fruK (Phosphofructokinase), Pseudomonas putida

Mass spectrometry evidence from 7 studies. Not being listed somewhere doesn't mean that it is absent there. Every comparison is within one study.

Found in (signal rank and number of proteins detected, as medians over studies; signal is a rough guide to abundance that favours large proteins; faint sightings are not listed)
cultured cells: rank 1300 of 2300 (6 studies, 790 to 2100)

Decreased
glucose with acetate vs glucose alone [Pseudomonas putida KT2440 wild-type strain cultures]: 11x (n=3)
2 g/L isoprenol vs glucose [Pseudomonas putida KT2440 wild-type cells carrying plasmid pTE518]: 3.6x (n=2)
24 h vs 8 h in tubes [Pseudomonas putida KT2440 engineered strain 2595]: 3.4x (n=3)
48 h vs 8 h in tubes [Pseudomonas putida KT2440 engineered strain 2595]: 2.8x (n=3)
CRISPRi PP_0368+PP_0437 vs control strain [Pseudomonas putida KT2440 CRISPRi strains engineered for isoprenol production]: 1.9x (n=3)
CRISPRi PP_0368+PP_0528+PP_0812 vs control strain [Pseudomonas putida KT2440 CRISPRi strains engineered for isoprenol production]: 3.2x (n=3)
CRISPRi PP_0368+PP_0751+PP_0812 vs control strain [Pseudomonas putida KT2440 CRISPRi strains engineered for isoprenol production]: 1.5x (n=3)
CRISPRi PP_0368+PP_0751+PP_0813 vs control strain [Pseudomonas putida KT2440 CRISPRi strains engineered for isoprenol production]: 3.7x (n=3); this study has 6 more such comparisons